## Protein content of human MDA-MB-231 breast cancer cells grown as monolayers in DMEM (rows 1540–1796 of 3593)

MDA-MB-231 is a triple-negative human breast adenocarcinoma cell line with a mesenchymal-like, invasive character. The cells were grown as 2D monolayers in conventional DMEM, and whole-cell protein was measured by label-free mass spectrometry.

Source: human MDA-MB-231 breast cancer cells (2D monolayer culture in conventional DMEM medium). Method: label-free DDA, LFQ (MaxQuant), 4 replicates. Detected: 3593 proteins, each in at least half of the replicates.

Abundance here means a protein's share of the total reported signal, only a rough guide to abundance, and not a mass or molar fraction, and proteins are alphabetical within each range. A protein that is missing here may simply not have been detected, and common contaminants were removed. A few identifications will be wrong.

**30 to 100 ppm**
AAAS (Aladin) [Q9NRG9]; AACS (Acetoacetyl-CoA synthetase) [Q86V21]; ABCF2 (ATP-binding cassette sub-family F member 2) [Q9UG63]; ABHD10 (Palmitoyl-protein thioesterase ABHD10, mitochondrial) [Q9NUJ1]; ACADM (Medium-chain specific acyl-CoA dehydrogenase, mitochondrial) [A5A6I0]; ACSL1 (Long-chain-fatty-acid--CoA ligase 1) [P33121]; ACTR10 (Actin-related protein 10) [Q9NZ32]; ADAM9 (Disintegrin and metalloproteinase domain-containing protein 9) [Q13443]; ADAR (Double-stranded RNA-specific adenosine deaminase) [P55265]; AFG3L2 (Mitochondrial inner membrane m-AAA protease component AFG3L2) [Q9Y4W6]; ANTXR2 (Anthrax toxin receptor 2) [P58335]; ARL2 (ADP-ribosylation factor-like protein 2) [P36404]; ARMT1 (Damage-control phosphatase ARMT1) [Q9H993]; ARPP19 (cAMP-regulated phosphoprotein 19) [P56211]; ARRB1 (Beta-arrestin-1) [P49407].
ATG3 (Ubiquitin-like-conjugating enzyme ATG3) [Q9NT62]; ATL1 (Atlastin-1) [Q8WXF7]; ATP5ME (ATP synthase F(0) complex subunit e, mitochondrial) [P56385]; BCAR3 (Breast cancer anti-estrogen resistance protein 3) [O75815]; BCLAF1 (Bcl-2-associated transcription factor 1) [Q9NYF8]; BIN1 (Myc box-dependent-interacting protein 1) [O00499]; BLMH (Bleomycin hydrolase) [Q13867]; BZW2 (eIF5-mimic protein 1) [Q9Y6E2]; CAP2 (Adenylyl cyclase-associated protein 2) [P40123]; CARS1 (Cysteine--tRNA ligase, cytoplasmic) [P49589]; CAV2 (Caveolin-2) [P51636]; CAVIN2 (Caveolae-associated protein 2) [O95810]; CAVIN3 (Caveolae-associated protein 3) [Q969G5]; CD55 (Complement decay-accelerating factor) [P08174]; CDC5L (Cell division cycle 5-like protein) [Q99459].
CHCHD2/CHCHD2P9 (Coiled-coil-helix-coiled-coil-helix domain-containing protein 2) [Q9Y6H1]; CLIP1 (CAP-Gly domain-containing linker protein 1) [P30622]; CMTR1 (Cap-specific mRNA (nucleoside-2'-O-)-methyltransferase 1) [Q8N1G2]; CNPY3 (Protein canopy homolog 3) [Q9BT09]; COPS2 (COP9 signalosome complex subunit 2) [P61201]; COPS4 (COP9 signalosome complex subunit 4) [Q9BT78]; COPS6 (COP9 signalosome complex subunit 6) [Q7L5N1]; COPS8 (COP9 signalosome complex subunit 8) [Q99627]; COX6C (Cytochrome c oxidase subunit 6C) [P09669]; CPPED1 (Serine/threonine-protein phosphatase CPPED1) [Q9BRF8]; CSTF2 (Cleavage stimulation factor subunit 2) [Q8HXM1]; CTBP1 (C-terminal-binding protein 1) [Q13363]; Cul1 (Cullin-1) [Q9WTX6]; DAD1 (Dolichyl-diphosphooligosaccharide--protein glycosyltransferase subunit DAD1) [P61806]; DDX19A/DDX19B (ATP-dependent RNA helicase DDX19A) [Q9NUU7].
DDX27 (Probable ATP-dependent RNA helicase DDX27) [Q96GQ7]; DHX29 (ATP-dependent RNA helicase DHX29) [Q7Z478]; DNAJB11 (DnaJ homolog subfamily B member 11) [Q9UBS4]; DNAJC7 (DnaJ homolog subfamily C member 7) [Q99615]; DNAJC8 (DnaJ homolog subfamily C member 8) [O75937]; DPP9 (Dipeptidyl peptidase 9) [Q86TI2]; DR1 (Protein Dr1) [Q01658]; DUSP3 (Dual specificity protein phosphatase 3) [P51452]; DYNC1LI2 (Cytoplasmic dynein 1 light intermediate chain 2) [O43237]; DYNLT3 (Dynein light chain Tctex-type 3) [P51808]; DYSF (Dysferlin) [O75923]; ECI1 (Enoyl-CoA delta isomerase 1, mitochondrial) [P42126]; EHD4 (EH domain-containing protein 4) [Q9H223]; EIF2B1 (Translation initiation factor eIF2B subunit alpha) [Q14232]; EIF2B2 (Translation initiation factor eIF2B subunit beta) [P49770].
EIF4B (Eukaryotic translation initiation factor 4B) [P23588]; ELMO2 (Engulfment and cell motility protein 2) [Q96JJ3]; ELOVL1 (Very long chain fatty acid elongase 1) [Q9BW60]; ERAP1 (Endoplasmic reticulum aminopeptidase 1) [Q9NZ08]; ERLIN1 (Erlin-1) [O75477]; EXOC6B (Exocyst complex component 6B) [Q9Y2D4]; Fam50a/Fam50b (Protein FAM50A) [Q9WV03]; FARSA (Phenylalanine--tRNA ligase alpha subunit) [Q9Y285]; FAT1 (Protocadherin Fat 1) [Q14517]; FBP1 (Fructose-1,6-bisphosphatase 1) [P09467]; FHL1 (Four and a half LIM domains protein 1) [Q13642]; FHL2 (Four and a half LIM domains protein 2) [Q14192]; FMNL1 (Formin-like protein 1) [O95466]; FN1 (Fibronectin) [P02751]; FNBP1L (Formin-binding protein 1-like) [Q5T0N5].
GALK1 (Galactokinase) [P51570]; GAR1 (H/ACA ribonucleoprotein complex subunit 1) [Q9NY12]; GCLM (Glutamate--cysteine ligase regulatory subunit) [P48507]; GLRX (Glutaredoxin-1) [P35754]; GNA11 (Guanine nucleotide-binding protein subunit alpha-11) [P29992]; GNL1 (Guanine nucleotide-binding protein-like 1) [Q7YR35]; GNPNAT1 (Glucosamine 6-phosphate N-acetyltransferase) [Q96EK6]; GOLT1B (Vesicle transport protein GOT1B) [Q9Y3E0]; GPRC5A (Retinoic acid-induced protein 3) [Q8NFJ5]; GPS1 (COP9 signalosome complex subunit 1) [Q13098]; GSTT2B/GSTT2 (Glutathione S-transferase theta-2B) [P0CG30]; GTPBP4 (GTP-binding protein 4) [Q9BZE4]; HAT1 (Histone acetyltransferase type B catalytic subunit) [O14929]; HCFC1 (Host cell factor 1) [P51610]; HEXIM1 (Protein HEXIM1) [O94992].
HIBADH (3-hydroxyisobutyrate dehydrogenase, mitochondrial) [P31937]; HMBS (Porphobilinogen deaminase) [P08397]; HMGN2/HMGN3 (Non-histone chromosomal protein HMG-17) [P05204]; HMOX2 (Heme oxygenase 2) [P30519]; HSPA4L (Heat shock 70 kDa protein 4L) [O95757]; HYPK (Huntingtin-interacting protein K) [Q9NX55]; ICAM1 (Intercellular adhesion molecule 1) [P05362]; IDH3B (Isocitrate dehydrogenase [NAD] subunit beta, mitochondrial) [O43837]; IGF2R (Cation-independent mannose-6-phosphate receptor) [P11717]; IGFBP4 (Insulin-like growth factor-binding protein 4) [P22692]; IGFBP7 (Insulin-like growth factor-binding protein 7) [Q16270]; ILVBL (2-hydroxyacyl-CoA lyase 2) [A1L0T0]; IPO4 (Importin-4) [Q8TEX9]; IRF3 (Interferon regulatory factor 3) [Q14653]; IRGQ (Immunity-related GTPase family Q protein) [Q8WZA9].
ISOC2 (Isochorismatase domain-containing protein 2) [Q96AB3]; JPT2 (Jupiter microtubule associated homolog 2) [Q9H910]; L1CAM (Neural cell adhesion molecule L1) [P32004]; LAMTOR1 (Ragulator complex protein LAMTOR1) [Q6IAA8]; LARP1 (La-related protein 1) [Q6PKG0]; LEMD2 (LEM domain-containing protein 2) [Q8NC56]; LIMA1 (LIM domain and actin-binding protein 1) [Q9UHB6]; LLPH (Protein LLP homolog) [Q9BRT6]; LMO7 (LIM domain only protein 7) [Q8WWI1]; LPCAT1 (Lysophosphatidylcholine acyltransferase 1) [Q8NF37]; LPCAT2 (Lysophosphatidylcholine acyltransferase 2) [Q7L5N7]; LRRFIP1 (Leucine-rich repeat flightless-interacting protein 1) [Q32MZ4]; LUC7L3 (Luc7-like protein 3) [O95232]; M6PR (Cation-dependent mannose-6-phosphate receptor) [P20645]; MAP1S (Microtubule-associated protein 1S) [Q66K74].
MAP4K4 (Mitogen-activated protein kinase kinase kinase kinase 4) [O95819]; MAVS (Mitochondrial antiviral-signaling protein) [Q7Z434]; Mbnl1 (Muscleblind-like protein 1) [Q9JKP5]; MCCC2 (Methylcrotonoyl-CoA carboxylase beta chain, mitochondrial) [Q9HCC0]; MCM4 (DNA replication licensing factor MCM4) [P33991]; METAP1 (Methionine aminopeptidase 1) [P53582]; MOB1A/MOB1B (MOB kinase activator 1A) [Q9H8S9]; MPDU1 (Mannose-P-dolichol utilization defect 1 protein) [O75352]; MRPL49 (Large ribosomal subunit protein mL49) [Q13405]; MRPS22 (Small ribosomal subunit protein mS22) [P82650]; MTA2 (Metastasis-associated protein MTA2) [O94776]; MTCH1 (Mitochondrial carrier homolog 1) [Q9NZJ7]; MYBBP1A (Myb-binding protein 1A) [Q9BQG0]; NAA50 (N-alpha-acetyltransferase 50) [Q9GZZ1]; NCBP1 (Nuclear cap-binding protein subunit 1) [Q09161].
NCOA5 (Nuclear receptor coactivator 5) [Q9HCD5]; NDRG3 (Protein NDRG3) [Q9UGV2]; NDUFA5 (NADH dehydrogenase [ubiquinone] 1 alpha subcomplex subunit 5) [Q16718]; NDUFB10 (NADH dehydrogenase [ubiquinone] 1 beta subcomplex subunit 10) [O96000]; NDUFB6 (NADH dehydrogenase [ubiquinone] 1 beta subcomplex subunit 6) [O95139]; NDUFS1 (NADH-ubiquinone oxidoreductase 75 kDa subunit, mitochondrial) [P28331]; NENF (Neudesin) [Q9UMX5]; NES (Nestin) [P48681]; NHLRC2 (NHL repeat-containing protein 2) [Q8NBF2]; NIBAN1 (Protein Niban 1) [Q9BZQ8]; NIPSNAP3A (Protein NipSnap homolog 3A) [Q9UFN0]; NNMT (Nicotinamide N-methyltransferase) [P40261]; NOMO2/NOMO3/NOMO1 (BOS complex subunit NOMO2) [Q5JPE7]; NUCB1 (Nucleobindin-1) [Q02818]; NUDCD2 (NudC domain-containing protein 2) [Q8WVJ2].
NUDT2 (Bis(5'-nucleosyl)-tetraphosphatase [asymmetrical]) [P50583]; NUP155 (Nuclear pore complex protein Nup155) [O75694]; NUP214 (Nuclear pore complex protein Nup214) [P35658]; NXF1 (Nuclear RNA export factor 1) [Q9UBU9]; OPA1 (Dynamin-like GTPase OPA1, mitochondrial) [O60313]; OSBP (Oxysterol-binding protein 1) [P22059]; OSBPL3 (Oxysterol-binding protein-related protein 3) [Q9H4L5]; P4HA1 (Prolyl 4-hydroxylase subunit alpha-1) [P13674]; PALM2AKAP2 (PALM2-AKAP2 fusion protein) [Q9Y2D5]; PDCD6 (Programmed cell death protein 6) [O75340]; PEF1 (Peflin) [Q9UBV8]; PITPNB (Phosphatidylinositol transfer protein beta isoform) [P48739]; PITRM1 (Presequence protease, mitochondrial) [Q5JRX3]; PLAA (Phospholipase A-2-activating protein) [Q9Y263]; PLAU (Urokinase-type plasminogen activator) [P00749].
PLAUR (Urokinase plasminogen activator surface receptor) [Q03405]; PLCG1 (1-phosphatidylinositol 4,5-bisphosphate phosphodiesterase gamma-1) [P19174]; PLOD1 (Procollagen-lysine,2-oxoglutarate 5-dioxygenase 1) [Q02809]; PMVK (Phosphomevalonate kinase) [Q15126]; POLE3 (DNA polymerase epsilon subunit 3) [Q9NRF9]; PPM1F (Protein phosphatase 1F) [P49593]; PPP1R12A (Protein phosphatase 1 regulatory subunit 12A) [O14974]; PRKCA (Protein kinase C alpha type) [P17252]; PRSS23 (Serine protease 23) [O95084]; PSMG1 (Proteasome assembly chaperone 1) [O95456]; PTPN11 (Tyrosine-protein phosphatase non-receptor type 11) [Q06124]; RAB11FIP5 (Rab11 family-interacting protein 5) [Q9BXF6]; RAD50 (DNA repair protein RAD50) [Q92878]; RBBP9 (Serine hydrolase RBBP9) [O75884]; RBM4/RBM4B (RNA-binding protein 4) [Q9BWF3].
RCC2 (Protein RCC2) [Q9P258]; RER1 (Protein RER1) [O15258]; RFC2 (Replication factor C subunit 2) [P35250]; RNPS1 (RNA-binding protein with serine-rich domain 1) [Q15287]; RPA2 (Replication protein A 32 kDa subunit) [P15927]; RRAS (Ras-related protein R-Ras) [P10301]; SACM1L (Phosphatidylinositol-3-phosphatase SAC1) [Q9NTJ5]; SART3 (Spliceosome associated factor 3, U4/U6 recycling protein) [Q15020]; SCAMP2 (Secretory carrier-associated membrane protein 2) [O15127]; SEC11A (Signal peptidase complex catalytic subunit SEC11A) [P67812]; SEL1L (Protein sel-1 homolog 1) [Q9UBV2]; SF3B6 (Splicing factor 3B subunit 6) [Q9Y3B4]; SKIC8 (Superkiller complex protein 8) [Q9GZS3]; SLC35B2 (Adenosine 3'-phospho 5'-phosphosulfate transporter 1) [Q8TB61]; SLC44A2 (Choline transporter-like protein 2) [Q8IWA5].
SMC3 (Structural maintenance of chromosomes protein 3) [Q9UQE7]; SMNDC1 (Survival of motor neuron-related-splicing factor 30) [O75940]; SMU1 (WD40 repeat-containing protein SMU1) [Q2TAY7]; SNAP23 (Synaptosomal-associated protein 23) [O00161]; SNX12 (Sorting nexin-12) [Q9UMY4]; SNX2 (Sorting nexin-2) [O60749]; SNX4 (Sorting nexin-4) [O95219]; SNX9 (Sorting nexin-9) [Q9Y5X1]; SORD (Sorbitol dehydrogenase) [Q00796]; SPATS2L (SPATS2-like protein) [Q9NUQ6]; SPCS3 (Signal peptidase complex subunit 3) [P61009]; SPINT2 (Kunitz-type protease inhibitor 2) [O43291]; SPTLC1 (Serine palmitoyltransferase 1) [O15269]; SRPK1 (SRSF protein kinase 1) [Q96SB4]; SRRT (Serrate RNA effector molecule homolog) [Q9BXP5].
SRSF10 (Serine/arginine-rich splicing factor 10) [O75494]; Srsf5 (Serine/arginine-rich splicing factor 5) [O35326]; STAT1 (Signal transducer and activator of transcription 1-alpha/beta) [P42224]; STAT3 (Signal transducer and activator of transcription 3) [P40763]; STK24 (Serine/threonine-protein kinase 24) [Q9Y6E0]; STK38 (Serine/threonine-protein kinase 38) [Q15208]; STT3B (Dolichyl-diphosphooligosaccharide--protein glycosyltransferase subunit STT3B) [Q8TCJ2]; SUCLG2 (Succinate--CoA ligase [GDP-forming] subunit beta, mitochondrial) [Q96I99]; SUMO1/SUMO1P1 (Small ubiquitin-related modifier 1) [P63165]; SUN1 (SUN domain-containing protein 1) [O94901]; SUN2 (SUN domain-containing protein 2) [Q9UH99]; SVIL (Supervillin) [O95425]; SWAP70 (Switch-associated protein 70) [Q9UH65]; TACSTD2 (Tumor-associated calcium signal transducer 2) [P09758]; TAP1 (Antigen peptide transporter 1) [Q03518].
TFAM (Transcription factor A, mitochondrial) [Q00059]; THOP1 (Thimet oligopeptidase) [P52888]; TIAL1 (Nucleolysin TIAR) [Q01085]; TIMM50 (Mitochondrial import inner membrane translocase subunit TIM50) [Q3ZCQ8]; TIMP1 (Metalloproteinase inhibitor 1) [P01033]; TJP1 (Tight junction protein 1) [Q07157]; TM9SF3 (Transmembrane 9 superfamily member 3) [Q9HD45]; TMED5 (Transmembrane emp24 domain-containing protein 5) [Q9Y3A6]; TNPO2 (Transportin-2) [O14787]; TOMM22 (Mitochondrial import receptor subunit TOM22 homolog) [Q9NS69]; TOR1AIP2 (Torsin-1A-interacting protein 2) [Q8NFQ8]; TPP1 (Tripeptidyl-peptidase 1) [O14773]; TPP2 (Tripeptidyl-peptidase 2) [P29144]; TPRKB (EKC/KEOPS complex subunit TPRKB) [Q9Y3C4]; TRAM1 (Translocating chain-associated membrane protein 1) [Q15629].
TRAP1 (Heat shock protein 75 kDa, mitochondrial) [Q12931]; TSG101 (Tumor susceptibility gene 101 protein) [Q99816]; TXN2 (Thioredoxin, mitochondrial) [Q99757]; TXNDC12 (Thioredoxin domain-containing protein 12) [O95881]; UAP1 (UDP-N-acetylhexosamine pyrophosphorylase) [Q16222]; UBE2E2/UBE2E3 (Ubiquitin-conjugating enzyme E2 E2) [Q96LR5]; UBE3C (Ubiquitin-protein ligase E3C) [Q15386]; UBXN1 (UBX domain-containing protein 1) [Q04323]; UCHL5 (Ubiquitin carboxyl-terminal hydrolase isozyme L5) [Q9Y5K5]; UMPS (Uridine 5'-monophosphate synthase) [P11172]; VAPB (Vesicle-associated membrane protein-associated protein B/C) [O95292]; VPS28 (Vacuolar protein sorting-associated protein 28 homolog) [Q9UK41]; VTA1 (Vacuolar protein sorting-associated protein VTA1 homolog) [Q9NP79]; WASL (Actin nucleation-promoting factor WASL) [O00401]; WBP2 (WW domain-binding protein 2) [Q969T9].
XPOT (Exportin-T) [O43592]; ZC3HAV1 (Zinc finger CCCH-type antiviral protein 1) [Q7Z2W4].